Polar metabolites in human MCF7 breast cancer cells, positive-ion LC-MS

MCF7 is an estrogen-receptor-positive human breast adenocarcinoma line that is sensitive to chemotherapy. The cells were grown in RPMI with fetal calf serum, harvested as equal cell numbers, and extracted in cold methanol, acetonitrile and water. Small polar metabolites were measured by reversed-phase UHPLC with Orbitrap mass spectrometry in positive ion mode, which favours amines, amino acids and acylcarnitines. These cells served as the control arm of an experiment knocking down the mitochondrial respiration regulator MCJ.

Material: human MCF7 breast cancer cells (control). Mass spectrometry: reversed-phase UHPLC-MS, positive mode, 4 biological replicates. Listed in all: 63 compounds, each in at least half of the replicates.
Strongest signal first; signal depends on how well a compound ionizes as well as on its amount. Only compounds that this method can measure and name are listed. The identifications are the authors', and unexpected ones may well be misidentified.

- Glutathione
- Proline
- Leucine
- Creatine
- Choline
- Glutamic acid
- CAR 2:0
- Glutamine
- Valine
- Carnitine
- CAR 4:0
- Phenylalanine
- Tyrosine
- Arginine
- Methionine
- Nicotinamide
- 3-Phosphonooxypyruvic acid
- Cysteinylglycine
- Alanine
- Tryptophan
- CAR 3:0
- Acetylcholine
- 5-Hydroxyisouric acid
- Cytosine
- Citrulline
- Adenine
- Histidine
- CAR 5:0
- Lysine
- Aspartic acid
- Taurine
- Glycine
- Threonine
- Adenosine
- NAD+
- Asparagine
- CAR 6:0
- Creatinine
- Adenylosuccinic acid
- Spermidine
- Serine
- CMP
- gamma-Glutamylcysteine
- Cysteine
- CAR 4:0;OH
- Anthranilic acid
- Uracil
- Ornithine
- Sphingosine
- Cystathionine
- CAR 8:0
- S-Adenosylmethionine
- Indole-3-acetic acid
- Glutathione disulfide
- Putrescine
- gamma-Glutamylglutamine
- Spermine
- CAR 10:0
- CAR 5:1
- CAR 8:1
- CAR 12:1
- Pyridoxamine 5'-phosphate
- Carnosine

Signal intensity in electrospray also depends on how well each compound ionizes, so the ranking does not translate directly into concentrations.